Drosophila melanogaster zormin Zormin, isoform J

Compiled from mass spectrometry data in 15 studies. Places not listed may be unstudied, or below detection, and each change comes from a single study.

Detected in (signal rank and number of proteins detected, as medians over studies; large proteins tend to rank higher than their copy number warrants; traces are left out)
• female reproductive tract  #38 of 1700 (1 study)
• whole body  #350 of 3100 (3 studies, 140 to 520)
• prepupa  #800 of 6900 (1 study)
• head  #900 of 5300 (3 studies, 750 to 1200)
• larva  #1000 of 5100 (2 studies, 880 to 1200)
• trachea  #430 of 700 (1 study)
• flight muscle  #900 of 2200 (1 study)
• testis  #2800 of 5700 (1 study)

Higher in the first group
• P. entomophila infection (16 h) vs uninfected, in dissected guts of adult female Drosophila melanogaster: 1.7x (n=5)
• salm knockdown vs wild type, in indirect flight muscles of adult Drosophila melanogaster: 9.4x (n=2)

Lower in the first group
• germ-free vs conventionally reared, in whole Drosophila melanogaster flies: 1.6x (n=3)

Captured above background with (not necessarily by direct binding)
• Sickie co-immunoprecipitation vs mCherry control, in co-immunoprecipitates from Drosophila melanogaster tissue: 16x (n=3)
• Cmb:GFP with GFP nanobody-TurboID vs flies without Cmb:GFP, in streptavidin pull-downs from testes lysates of Drosophila expressing GFP nanobody-TurboID: 2.4x (n=3)

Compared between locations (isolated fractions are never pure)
• jump muscle vs flight muscle, in Drosophila melanogaster: 7.5x higher (n=2)